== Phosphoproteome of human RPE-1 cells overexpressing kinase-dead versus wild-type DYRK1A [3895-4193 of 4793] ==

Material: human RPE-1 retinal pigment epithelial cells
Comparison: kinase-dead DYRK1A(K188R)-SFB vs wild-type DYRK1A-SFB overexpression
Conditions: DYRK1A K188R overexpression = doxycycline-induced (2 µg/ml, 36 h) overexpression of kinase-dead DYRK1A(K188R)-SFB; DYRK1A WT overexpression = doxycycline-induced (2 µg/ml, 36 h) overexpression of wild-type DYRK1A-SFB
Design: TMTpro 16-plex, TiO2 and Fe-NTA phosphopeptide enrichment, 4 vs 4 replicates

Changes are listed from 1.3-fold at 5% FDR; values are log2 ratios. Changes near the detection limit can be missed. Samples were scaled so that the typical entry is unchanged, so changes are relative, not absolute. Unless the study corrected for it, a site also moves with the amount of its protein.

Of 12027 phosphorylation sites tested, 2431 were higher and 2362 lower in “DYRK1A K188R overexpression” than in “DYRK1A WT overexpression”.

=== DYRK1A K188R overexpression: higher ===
gene,site,accession,name,log2 fold change
NAV2,S288,A0A0A0MTL4,Neuron navigator 2,+0.6
KMT2D,S4822,O14686,Histone-lysine N-methyltransferase 2D,+0.6
LMNA,S423,P02545,Prelamin-A/C,+0.6
PPP1R3E,S33,Q9H7J1,Protein phosphatase 1 regulatory subunit 3E,+0.6
DSG2,T650,Q14126,Desmoglein-2,+0.6
CDC25B,Y442 and/or Y444 and/or Y446,P30305,M-phase inducer phosphatase 2,+0.6
SASH1,S387,O94885,SAM and SH3 domain-containing protein 1,+0.6
KLC4,S460,Q9NSK0,Kinesin light chain 4,+0.6
CIC,S664,Q96RK0,Protein capicua homolog,+0.6
ATR,S435,Q13535,Serine/threonine-protein kinase ATR,+0.6
CEP170B,S722,J3KQR7,Centrosomal protein of 170 kDa protein B,+0.6
TRIM2,S428,Q9C040,Tripartite motif-containing protein 2,+0.6
PRKCD,S304,Q05655,Protein kinase C delta type,+0.6
SIRT1,T614,Q96EB6,NAD-dependent protein deacetylase sirtuin-1,+0.6
ENSA,S108,O43768,Alpha-endosulfine,+0.6
RBMX,S332,P38159,"RNA-binding motif protein, X chromosome",+0.6
ANAPC5,S235,Q9UJX4,Anaphase-promoting complex subunit 5,+0.6
PUM2,S587,Q8TB72,Pumilio homolog 2,+0.6
ZFYVE28,S392,Q9HCC9,Lateral signaling target protein 2 homolog,+0.6
DCBLD2,T593,Q96PD2,"Discoidin, CUB and LCCL domain-containing protein 2",+0.6
TMEM185B,S333,Q9H7F4,Transmembrane protein 185B,+0.6
CENPQ,S249,Q7L2Z9,Centromere protein Q,+0.6
TAF7,S264,Q15545,Transcription initiation factor TFIID subunit 7,+0.6
RBM15B,S562,Q8NDT2,Putative RNA-binding protein 15B,+0.6
NSUN5,S327,Q96P11,28S rRNA (cytosine-C(5))-methyltransferase,+0.6
NFYA,S326,P23511,Nuclear transcription factor Y subunit alpha,+0.6
EGFR,Y1152,E9PFD7,Receptor protein-tyrosine kinase,+0.6
KLF2,T244,Q9Y5W3,Krueppel-like factor 2,+0.6
BAG3,S291,O95817,BAG family molecular chaperone regulator 3,+0.6
SRRM2,S2272,Q9UQ35,Serine/arginine repetitive matrix protein 2,+0.6
MAP1B,S1322,P46821,Microtubule-associated protein 1B,+0.6
MLH1,S477,P40692,DNA mismatch repair protein Mlh1,+0.6
ARHGAP29,S1029,Q52LW3,Rho GTPase-activating protein 29,+0.6
ACTR3B,S322,Q9P1U1,Actin-related protein 3B,+0.6
MTDH,S308,Q86UE4,Protein LYRIC,+0.6
GPRIN1,S64,Q7Z2K8,G protein-regulated inducer of neurite outgrowth 1,+0.6
WDTC1,S662,Q8N5D0,WD and tetratricopeptide repeats protein 1,+0.6
PSIP1,S177,O75475,PC4 and SFRS1-interacting protein,+0.6
CTTN,S113,Q14247,Src substrate cortactin,+0.6
SPACIA2,S50,G1UD79,Protein FAM122B,+0.6
ERCC6,S158,Q03468,DNA excision repair protein ERCC-6,+0.6
MAP1B,S1653,P46821,Microtubule-associated protein 1B,+0.6
ZNF800,S426,Q2TB10,Zinc finger protein 800,+0.6
ESS2,S391,Q96DF8,Splicing factor ESS-2 homolog,+0.6
PARD3,S728,Q8TEW0,Partitioning defective 3 homolog,+0.6
NOP14,S96,P78316,Nucleolar protein 14,+0.6
METTL1,S27,Q9UBP6,tRNA (guanine-N(7)-)-methyltransferase,+0.6
TPGS1,S34,Q6ZTW0,Tubulin polyglutamylase complex subunit 1,+0.6
SEC16A,S1069,O15027,Protein transport protein Sec16A,+0.6
NAV2,S458,A0A0A0MTL4,Neuron navigator 2,+0.6
STAT3,S727,P40763,Signal transducer and activator of transcription,+0.6
EIF4H,S21,Q15056,Eukaryotic translation initiation factor 4H,+0.6
TAGLN2,S185,P37802,Transgelin-2,+0.6
MYBBP1A,S1163,Q9BQG0,Myb-binding protein 1A,+0.6
SSFA2,S759,E9PHV5,Sperm-specific antigen 2,+0.6
AHNAK,T3716,Q09666,Neuroblast differentiation-associated protein AHNAK,+0.6
CDK16,S153,Q00536,Cyclin-dependent kinase 16,+0.6
EPS15L1,S717,Q9UBC2,Epidermal growth factor receptor substrate 15-like 1,+0.6
TAF7,S213,Q15545,Transcription initiation factor TFIID subunit 7,+0.6
SUZ12,S546,Q15022,Polycomb protein SUZ12,+0.6
SCFD1,S303,Q8WVM8,Sec1 family domain-containing protein 1,+0.6
NCOR2,S1323,C9JFD3,Nuclear receptor corepressor 2,+0.6
B4GALT1,S74,P15291,"Beta-1,4-galactosyltransferase 1",+0.6
RALGAPA1,S861,Q6GYQ0,Ral GTPase-activating protein subunit alpha-1,+0.6
MAP1A,S1761,P78559,Microtubule-associated protein 1A,+0.6
CDC42EP4,S64,Q9H3Q1,Cdc42 effector protein 4,+0.6
NCOA5,S9,Q9HCD5,Nuclear receptor coactivator 5,+0.6
KPNA6,T3,O60684,Importin subunit alpha-7,+0.5
HDAC5,S661,Q9UQL6,Histone deacetylase 5,+0.5
ROCK2,S1374,O75116,Rho-associated protein kinase 2,+0.5
TMF1,S72,P82094,TATA element modulatory factor,+0.5
UBXN7,S288,O94888,UBX domain-containing protein 7,+0.5
LYAR,S276,Q9NX58,Cell growth-regulating nucleolar protein,+0.5
WAC,S53,Q9BTA9,WW domain-containing adapter protein with coiled-coil,+0.5
NFIC,S339,P08651,Nuclear factor 1 C-type,+0.5
SLAIN2,S48,Q9P270,SLAIN motif-containing protein 2,+0.5
NSMCE3,S64,Q96MG7,Non-structural maintenance of chromosomes element 3 homolog,+0.5
UBA1,S4,P22314,Ubiquitin-like modifier-activating enzyme 1,+0.5
TMF1,S328,P82094,TATA element modulatory factor,+0.5
DEAF1,S176,O75398,Deformed epidermal autoregulatory factor 1 homolog,+0.5
TMPO,T74,P42167,"Lamina-associated polypeptide 2, isoforms beta/gamma",+0.5
TP53BP1,S809,Q12888,TP53-binding protein 1,+0.5
PKN2,S360,Q16513,Serine/threonine-protein kinase N2,+0.5
MYEF2,S481,Q9P2K5,Myelin expression factor 2,+0.5
PIEZO1,S1396,Q92508,Piezo-type mechanosensitive ion channel component 1,+0.5
ITSN1,S1137,Q15811,Intersectin-1,+0.5
COPA,S173,P53621,Coatomer subunit alpha,+0.5
GLIS1,S460,Q8NBF1,Zinc finger protein GLIS1,+0.5
PPP2R3A,S562,Q06190,Serine/threonine-protein phosphatase 2A regulatory subunit B'' subunit alpha,+0.5
NOP9,S7,Q86U38,Nucleolar protein 9,+0.5
DPH7,S353,Q9BTV6,Diphthine methyltransferase,+0.5
MED1,S1251,Q15648,Mediator of RNA polymerase II transcription subunit 1,+0.5
RAB11FIP5,S553,Q9BXF6,Rab11 family-interacting protein 5,+0.5
FOXC2,S219,Q99958,Forkhead box protein C2,+0.5
EIF3K,S217,Q9UBQ5,Eukaryotic translation initiation factor 3 subunit K,+0.5
EXOC1,S473,Q9NV70,Exocyst complex component 1,+0.5
NAV1,S1265,Q8NEY1,Neuron navigator 1,+0.5
DAXX,S671,Q9UER7,Death domain-associated protein 6,+0.5
RPRD2,S1099,Q5VT52,Regulation of nuclear pre-mRNA domain-containing protein 2,+0.5
PLEKHM1,S482,Q9Y4G2,Pleckstrin homology domain-containing family M member 1,+0.5
HCFC1,S1507,P51610,Host cell factor 1,+0.5
ADNP,S415,Q9H2P0,Activity-dependent neuroprotector homeobox protein,+0.5
BIN1,S286,O00499,Myc box-dependent-interacting protein 1,+0.5
EFCAB7,S21,A8K855,EF-hand calcium-binding domain-containing protein 7,+0.5
FAM133B,S82,Q5BKY9,Protein FAM133B,+0.5
ADRM1,S213,Q16186,Proteasomal ubiquitin receptor ADRM1,+0.5
A0A1B0GVL4,S1456,A0A1B0GVL4,,+0.5
ZNF618,S216,Q5T7W0,Zinc finger protein 618,+0.5
ZBTB21,S435,Q9ULJ3,Zinc finger and BTB domain-containing protein 21,+0.5
SIRT2,S368,Q8IXJ6,NAD-dependent protein deacetylase sirtuin-2,+0.5
NCOA5,S21,Q9HCD5,Nuclear receptor coactivator 5,+0.5
DFFA,S315,O00273,DNA fragmentation factor subunit alpha,+0.5
RPUSD2,S68,Q8IZ73,RNA pseudouridylate synthase domain-containing protein 2,+0.5
FLNB,S2465,O75369,Filamin-B,+0.5
DENND1A,S546,Q8TEH3,DENN domain-containing protein 1A,+0.5
ARK2N,S361,Q96B23,Protein ARK2N,+0.5
TARDBP,S292,Q13148,TAR DNA-binding protein 43,+0.5
STAU2,S196,G5EA18,Double-stranded RNA-binding protein Staufen homolog 2,+0.5
LMNB2,S37,Q03252,Lamin-B2,+0.5
RFX7,S661,Q2KHR2,DNA-binding protein RFX7,+0.5
MGA,S449,Q8IWI9,MAX gene-associated protein,+0.5
REEP4,S257,Q9H6H4,Receptor expression-enhancing protein 4,+0.5
PHLDB1,S539,Q86UU1,Pleckstrin homology-like domain family B member 1,+0.5
KIF13B,S1644,Q9NQT8,Kinesin-like protein KIF13B,+0.5
NHSL1,S198,Q5SYE7,NHS-like protein 1,+0.5
MED24,S886,O75448,Mediator of RNA polymerase II transcription subunit 24,+0.5
AAK1,T389,Q2M2I8,AP2-associated protein kinase 1,+0.5
PLEKHG3,S618,A1L390,Pleckstrin homology domain-containing family G member 3,+0.5
FMNL1,S279,A0A0A0MR62,Formin-like protein 1,+0.5
SMC4,S41,Q9NTJ3,Structural maintenance of chromosomes protein 4,+0.5
DENND5A,S193,Q6IQ26,DENN domain-containing protein 5A,+0.5
PDLIM1,S130,O00151,PDZ and LIM domain protein 1,+0.5
ZNF318,S1558,Q5VUA4,Zinc finger protein 318,+0.5
RPS6KA1,S380,Q15418,Ribosomal protein S6 kinase alpha-1,+0.5
COPS3,S423,Q9UNS2,COP9 signalosome complex subunit 3,+0.5
GATAD2A,S114,Q86YP4,Transcriptional repressor p66-alpha,+0.5
GAS2L3,S452,Q86XJ1,GAS2-like protein 3,+0.5
PNKP,T122,Q96T60,Bifunctional polynucleotide phosphatase/kinase,+0.5
TERF2IP,S203,Q9NYB0,Telomeric repeat-binding factor 2-interacting protein 1,+0.5
GIGYF2,S30,Q6Y7W6,GRB10-interacting GYF protein 2,+0.5
BICC1,S688,Q9H694,Protein bicaudal C homolog 1,+0.5
ARHGEF18,S1202,Q6ZSZ5,Rho guanine nucleotide exchange factor 18,+0.5
RRBP1,T275,Q9P2E9,Ribosome-binding protein 1,+0.5
INPP5F,S123,Q9Y2H2,Phosphatidylinositide phosphatase SAC2,+0.5
NHERF1,S280,O14745,Na(+)/H(+) exchange regulatory cofactor NHE-RF1,+0.5
ZNF462,S1090,Q96JM2,Zinc finger protein 462,+0.5
TENT4A,S559,Q5XG87,Terminal nucleotidyltransferase 4A,+0.5
PPP1R37,S561,O75864,Protein phosphatase 1 regulatory subunit 37,+0.5
NUP93,T766,Q8N1F7,Nuclear pore complex protein Nup93,+0.5

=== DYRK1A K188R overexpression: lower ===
gene name,residue,accession,protein,log2 fold change
AKAP12,T1116,Q02952,A-kinase anchor protein 12,-0.5
ARPC5,S77,O15511,Actin-related protein 2/3 complex subunit 5,-0.5
MPP2,S145,Q14168,MAGUK p55 subfamily member 2,-0.5
SHROOM3,T820,Q8TF72,Protein Shroom3,-0.5
MPP2,T141,Q14168,MAGUK p55 subfamily member 2,-0.5
STRIP1,S335,Q5VSL9,Striatin-interacting protein 1,-0.5
RBM15,S294,Q96T37,Putative RNA-binding protein 15,-0.5
NCOR2,S152,C9JFD3,Nuclear receptor corepressor 2,-0.5
PRDM2,S643,Q13029,PR domain zinc finger protein 2,-0.5
ULK1,S450,O75385,Serine/threonine-protein kinase ULK1,-0.5
S100A16,S103,Q96FQ6,Protein S100-A16,-0.5
MED24,S873,O75448,Mediator of RNA polymerase II transcription subunit 24,-0.5
MAST2,S806,Q6P0Q8,Microtubule-associated serine/threonine-protein kinase 2,-0.5
STX10,S132,O60499,Syntaxin-10,-0.5
DYNC1H1,S4370,Q14204,Cytoplasmic dynein 1 heavy chain 1,-0.5
NEO1,S1299,Q92859,Neogenin,-0.5
EIF2S2,S2,P20042,Eukaryotic translation initiation factor 2 subunit 2,-0.5
PRRC2C,S395,Q9Y520,Protein PRRC2C,-0.5
THRAP3,S55,Q9Y2W1,Thyroid hormone receptor-associated protein 3,-0.5
CHAMP1,S405,Q96JM3,Chromosome alignment-maintaining phosphoprotein 1,-0.5
SRRM2,S2449,Q9UQ35,Serine/arginine repetitive matrix protein 2,-0.5
XPO7,T1059 and/or S1063,Q9UIA9,Exportin-7,-0.5
ENAH,T489,Q8N8S7,Protein enabled homolog,-0.5
TRIP12,S161 and/or S163,Q14669,E3 ubiquitin-protein ligase TRIP12,-0.5
KRI1,S136,Q8N9T8,Protein KRI1 homolog,-0.5
SLC2A1,S490,P11166,"Solute carrier family 2, facilitated glucose transporter member 1",-0.5
WDR7,S1154,Q9Y4E6,WD repeat-containing protein 7,-0.5
EIF2S1,T279,P05198,Eukaryotic translation initiation factor 2 subunit 1,-0.5
WDR44,S50,Q5JSH3,WD repeat-containing protein 44,-0.5
TBC1D4,S754,O60343,TBC1 domain family member 4,-0.5
RNF6,S191,Q9Y252,E3 ubiquitin-protein ligase RNF6,-0.5
VPS51,S652,Q9UID3,Vacuolar protein sorting-associated protein 51 homolog,-0.5
MAP7D3,T186,Q8IWC1,MAP7 domain-containing protein 3,-0.5
SRSF3,S5,P84103,Serine/arginine-rich splicing factor 3,-0.5
CCDC86,S58,Q9H6F5,Coiled-coil domain-containing protein 86,-0.5
DMD,S3623,P11532,Dystrophin,-0.5
POLR3E,S161,Q9NVU0,DNA-directed RNA polymerase III subunit RPC5,-0.5
DYNC1I2,S101,Q13409,Cytoplasmic dynein 1 intermediate chain 2,-0.5
MTSS2,T260,Q765P7,Protein MTSS 2,-0.5
ERCC6,T303,Q03468,DNA excision repair protein ERCC-6,-0.5
BAIAP2,S366,Q9UQB8,Brain-specific angiogenesis inhibitor 1-associated protein 2,-0.5
CTNNA1,S297,P35221,Catenin alpha-1,-0.5
PRKAR1B,S83,P31321,cAMP-dependent protein kinase type I-beta regulatory subunit,-0.5
USP36,S742,Q9P275,Ubiquitin carboxyl-terminal hydrolase,-0.5
PPP6C,Y95,O00743,Serine/threonine-protein phosphatase 6 catalytic subunit,-0.5
PPIP5K1,S1152,Q6PFW1,Inositol hexakisphosphate and diphosphoinositol-pentakisphosphate kinase 1,-0.5
BCL2L12,S29 and/or T33,Q9HB09,Bcl-2-like protein 12,-0.5
MVP,S873,Q14764,Major vault protein,-0.5
CBLB,S480,B5MC15,E3 ubiquitin-protein ligase CBL-B,-0.5
RANBP2,S2807,P49792,E3 SUMO-protein ligase RanBP2,-0.5
EFNB3,S274,Q15768,Ephrin-B3,-0.5
TAOK1,S417,Q7L7X3,Serine/threonine-protein kinase TAO1,-0.5
RETREG2,S385,Q8NC44,Reticulophagy regulator 2,-0.5
NCOR2,S149,C9JFD3,Nuclear receptor corepressor 2,-0.5
KRI1,S171,Q8N9T8,Protein KRI1 homolog,-0.5
PRKAR1A,S77,P10644,cAMP-dependent protein kinase type I-alpha regulatory subunit,-0.5
FOXK2,S398,Q01167,Forkhead box protein K2,-0.5
ARVCF,T284,O00192,Armadillo repeat protein deleted in velo-cardio-facial syndrome,-0.5
DLG5,S803,Q8TDM6,Disks large homolog 5,-0.5
PPME1,S243,Q9Y570,Protein phosphatase methylesterase 1,-0.5
ELF4,S188,A0A087WU18,ETS-related transcription factor Elf-4,-0.5
ATF7,S100,P17544,Cyclic AMP-dependent transcription factor ATF-7,-0.5
VIM,S420,P08670,Vimentin,-0.5
ZC3H13,S877,Q5T200,Zinc finger CCCH domain-containing protein 13,-0.5
ATP10D,S613,Q9P241,Phospholipid-transporting ATPase VD,-0.5
METTL3,T45,Q86U44,N(6)-adenosine-methyltransferase catalytic subunit METTL3,-0.5
POLR1G,S136,O15446,DNA-directed RNA polymerase I subunit RPA34,-0.5
TANK,S129,Q92844,TRAF family member-associated NF-kappa-B activator,-0.5
TRIP11,S1891,Q15643,Thyroid receptor-interacting protein 11,-0.5
WDR59,S603,Q6PJI9,GATOR2 complex protein WDR59,-0.5
YTHDC1,S308,Q96MU7,YTH domain-containing protein 1,-0.5
VTI1B,S138,Q9UEU0,Vesicle transport through interaction with t-SNAREs homolog 1B,-0.5
PABPC4,S315,Q13310,Polyadenylate-binding protein,-0.5
CCDC86,S18,Q9H6F5,Coiled-coil domain-containing protein 86,-0.5
CDK12,S681,Q9NYV4,Cyclin-dependent kinase 12,-0.5
TRIP12,S312,Q14669,E3 ubiquitin-protein ligase TRIP12,-0.5
ZC3H13,S198,Q5T200,Zinc finger CCCH domain-containing protein 13,-0.5
PHF10,S50,Q8WUB8,PHD finger protein 10,-0.5
GIGYF2,S1284,Q6Y7W6,GRB10-interacting GYF protein 2,-0.5
SEPTIN2,S218,Q15019,Septin-2,-0.5
SRRM2,T1844 and/or S1848,Q9UQ35,Serine/arginine repetitive matrix protein 2,-0.5
VIM,S226,P08670,Vimentin,-0.5
DOCK7,S910,Q96N67,Dedicator of cytokinesis protein 7,-0.5
SLC39A10,T536,Q9ULF5,Zinc transporter ZIP10,-0.5
MAP1S,T638,Q66K74,Microtubule-associated protein 1S,-0.5
NSUN5,S167,Q96P11,28S rRNA (cytosine-C(5))-methyltransferase,-0.5
NME1-NME2,T119,Q32Q12,Nucleoside diphosphate kinase,-0.5
ACTB,S239,P60709,"Actin, cytoplasmic 1",-0.5
SVIL,S1225,O95425,Supervillin,-0.5
CLTC,S1494,Q00610,Clathrin heavy chain,-0.5
GJA1,S314,P17302,Gap junction alpha-1 protein,-0.5
MTMR2,S58,Q13614,"Phosphatidylinositol-3,5-bisphosphate 3-phosphatase MTMR2",-0.5
SNTB2,S110,Q13425,Beta-2-syntrophin,-0.5
ARHGAP31,S1178,Q2M1Z3,Rho GTPase-activating protein 31,-0.5
NUP133,S45,Q8WUM0,Nuclear pore complex protein Nup133,-0.5
UBAP2L,S992,Q14157,Ubiquitin-associated protein 2-like,-0.5
ANO6,S256,Q4KMQ2,Anoctamin-6,-0.5
SMARCAL1,S123,Q9NZC9,SWI/SNF-related matrix-associated actin-dependent regulator of chromatin subfamily A-like protein 1,-0.5
DDX51,S83,Q8N8A6,ATP-dependent RNA helicase DDX51,-0.5
NUP35,T273,Q8NFH5,Nucleoporin NUP35,-0.5
STK11IP,S387,Q8N1F8,Serine/threonine-protein kinase 11-interacting protein,-0.5
PHLDB1,S443,Q86UU1,Pleckstrin homology-like domain family B member 1,-0.5
INF2,S1229,Q27J81,Inverted formin-2,-0.5
HUWE1,S1907,Q7Z6Z7,E3 ubiquitin-protein ligase HUWE1,-0.5
HDAC1,S393,Q13547,Histone deacetylase 1,-0.5
IRS2,S620,Q9Y4H2,Insulin receptor substrate 2,-0.5
CDK12,S685,Q9NYV4,Cyclin-dependent kinase 12,-0.5
SPECC1,T812,Q5M775,Cytospin-B,-0.5
PUM1,S247,Q14671,Pumilio homolog 1,-0.5
MPHOSPH8,S51,Q99549,M-phase phosphoprotein 8,-0.5
SVIL,S221,O95425,Supervillin,-0.5
AHDC1,S1476,Q5TGY3,Transcription factor Gibbin,-0.5
PRKAR2A,S80,P13861,cAMP-dependent protein kinase type II-alpha regulatory subunit,-0.5
EIF4G3,S495,O43432,Eukaryotic translation initiation factor 4 gamma 3,-0.5
ARPC1B,S336,O15143,Actin-related protein 2/3 complex subunit 1B,-0.5
SVIL,S707,O95425,Supervillin,-0.5
DLG5,S264,Q8TDM6,Disks large homolog 5,-0.5
CCNK,S324,O75909,Cyclin-K,-0.5
RAB11FIP5,S307,Q9BXF6,Rab11 family-interacting protein 5,-0.5
UBAP2L,S454,Q14157,Ubiquitin-associated protein 2-like,-0.5
IRS2,T404,Q9Y4H2,Insulin receptor substrate 2,-0.5
GATAD2A,T188,Q86YP4,Transcriptional repressor p66-alpha,-0.5
UBAP2L,S116,Q14157,Ubiquitin-associated protein 2-like,-0.5
ELFN2,S619,Q5R3F8,Protein phosphatase 1 regulatory subunit 29,-0.5
RPL24,T83,P83731,Large ribosomal subunit protein eL24,-0.5
ANKRD34A,T316,Q69YU3,Ankyrin repeat domain-containing protein 34A,-0.5
PHRF1,T727 and/or S731 and/or S735,Q9P1Y6,PHD and RING finger domain-containing protein 1,-0.5
TP53BP1,S552,Q12888,TP53-binding protein 1,-0.5
MAP1S,S321,Q66K74,Microtubule-associated protein 1S,-0.5
DIP2B,Y98,Q9P265,Disco-interacting protein 2 homolog B,-0.5
TMEM179B,S217,Q7Z7N9,Transmembrane protein 179B,-0.5
POLDIP2,T292,Q9Y2S7,Polymerase delta-interacting protein 2,-0.5
CSRP1,S192,P21291,Cysteine and glycine-rich protein 1,-0.5
NBR1,S622,Q14596,Next to BRCA1 gene 1 protein,-0.5
EPB41L5,S517,Q9HCM4,Band 4.1-like protein 5,-0.5
DENND2B,S28 and/or S30,P78524,DENN domain-containing protein 2B,-0.5
CAAP1,S203,Q9H8G2,Caspase activity and apoptosis inhibitor 1,-0.5
SVIL,S920,O95425,Supervillin,-0.5
SCARF2,S742,A0A096LNX8,Scavenger receptor class F member 2,-0.5
PXN,T249,P49023,Paxillin,-0.5
MXRA7,S191,P84157,Matrix-remodeling-associated protein 7,-0.5
CTNNA1,S690,P35221,Catenin alpha-1,-0.5
LRBA,S2496,P50851,Lipopolysaccharide-responsive and beige-like anchor protein,-0.5
SRPK2,T492,P78362,SRSF protein kinase 2,-0.5
HCFC1,S2019,P51610,Host cell factor 1,-0.5
PGRMC1,S57,O00264,Membrane-associated progesterone receptor component 1,-0.5
LSG1,S97,Q9H089,Large subunit GTPase 1 homolog,-0.5
TRIM3,S437,O75382,Tripartite motif-containing protein 3,-0.5
HSPA9,T466,P38646,"Stress-70 protein, mitochondrial",-0.5
KIRREL,S459,Q5W0G0,Kin of IRRE-like protein 1,-0.5